**Arabidopsis thaliana At1g26550 (Peptidyl-prolyl cis-trans isomerase)**

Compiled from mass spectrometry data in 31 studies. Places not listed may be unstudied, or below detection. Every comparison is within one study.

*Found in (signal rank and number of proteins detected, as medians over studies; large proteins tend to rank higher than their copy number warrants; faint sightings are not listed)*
whole plant [rank 1100 of 4300 (3 studies, 1100 to 1900)]
mature pollen [rank 1000 of 3700 (1 study)]
dry seed [rank 1300 of 2800 (1 study)]
leaf [rank 1400 of 2800 (4 studies, 880 to 2500)]
cell suspension culture [rank 2000 of 4800 (1 study)]
seedling [rank 1800 of 4200 (12 studies, middle half 1300 to 2600)]
rosette [rank 1800 of 3100 (4 studies, 590 to 2800)]
shoot [rank 2500 of 6100 (2 studies, 1700 to 3300)]
seed [rank 3000 of 7800 (1 study)]
root [rank 4100 of 7600 (3 studies, 1600 to 5200)]

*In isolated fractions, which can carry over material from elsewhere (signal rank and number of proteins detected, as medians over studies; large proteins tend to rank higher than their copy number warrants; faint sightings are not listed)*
seed, monosomes [rank 1800 of 6300 (1 study)]

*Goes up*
imbibed (48 h) vs after-ripened seeds, monosomal fraction, in seeds of Arabidopsis thaliana accession Cvi-0: 1.7-fold (n=3)
150 mM NaCl for 2 days vs untreated, in Col-0, in seedlings of Arabidopsis thaliana Col-0: 3.1-fold (n=3)